Title: TCIRG1 V-type proton ATPase subunit a, Sus scrofa

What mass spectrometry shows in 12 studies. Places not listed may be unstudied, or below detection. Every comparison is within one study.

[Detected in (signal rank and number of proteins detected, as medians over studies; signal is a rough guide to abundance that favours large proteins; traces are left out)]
* anterior pituitary cells; rank 710 of 6400 (1 study)
* proximal colon; rank 1400 of 3500 (1 study)
* liver; rank 1900 of 5600 (1 study)
* lung; rank 2200 of 6100 (1 study)
* pancreatic ductal organoids; rank 2600 of 8300 (1 study)
* airway leukocytes; rank 1600 of 2400 (1 study)
* endometrium; rank 2400 of 5100 (1 study)
* granulosa cells; rank 1900 of 3100 (1 study)
* lung lower lobe; rank 2000 of 3200 (1 study)
* stomach pylorus; rank 2100 of 3000 (1 study)
* lung; rank 2900 of 4600 (1 study)
* pancreas; rank 4100 of 6000 (1 study)

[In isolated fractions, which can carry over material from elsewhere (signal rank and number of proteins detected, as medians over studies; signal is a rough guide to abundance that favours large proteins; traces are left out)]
* gastric parietal cells, stimulation-associated vesicles; rank 730 of 2400 (1 study)